# Four and a half LIM domains protein 5 (Fhl5) in Mus musculus

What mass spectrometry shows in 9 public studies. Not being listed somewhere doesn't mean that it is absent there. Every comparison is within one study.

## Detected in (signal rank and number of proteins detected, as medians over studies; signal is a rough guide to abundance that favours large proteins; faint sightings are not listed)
* middle cerebral artery [rank 620 of 1100 (1 study)]
* testis [rank 1800 of 5200 (5 studies, 1700 to 2300)]
* round spermatids [rank 3300 of 5200 (1 study)]

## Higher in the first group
* cligosiban vs vehicle gel, both with imiquimod, in back skin of adult mice: 1.7-fold (n=6)

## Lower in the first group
* Mov10l1 conditional knockout vs littermate control, in testes of adult mice: quantified only in Control (n=5)
* NHWD870 (4 mg/kg, 3 weeks) vs untreated, in testis of six-week-old male C57 mice: 1.4-fold (n=3)